Vitis vinifera Small ubiquitin-related modifier (VIT_12s0059g01310)

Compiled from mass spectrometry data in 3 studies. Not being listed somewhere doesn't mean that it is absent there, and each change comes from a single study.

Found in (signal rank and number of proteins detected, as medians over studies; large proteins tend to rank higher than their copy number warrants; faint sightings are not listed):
- leaf petiole [rank 900 of 3900 (1 study)]
- berry skin (Vitis vinifera with Vitis labrusca) [rank 510 of 820 (1 study)]
- leaf petiole (Vitis vinifera with Grapevine red blotch virus) [rank 1200 of 4000 (1 study)]
- leaf (Vitis vinifera with Grapevine red blotch virus) [rank 1900 of 3000 (1 study)]
- leaf [rank 1900 of 2900 (1 study)]

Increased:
- veraison vs pre-veraison [berry mesocarp of Niagara Rosada grapevine]: 2.6x (n=3)
- post-veraison vs pre-veraison [berry mesocarp of Niagara Rosada grapevine]: 9x (n=3)
- post-veraison vs veraison [berry mesocarp of Niagara Rosada grapevine]: 3.6x (n=3)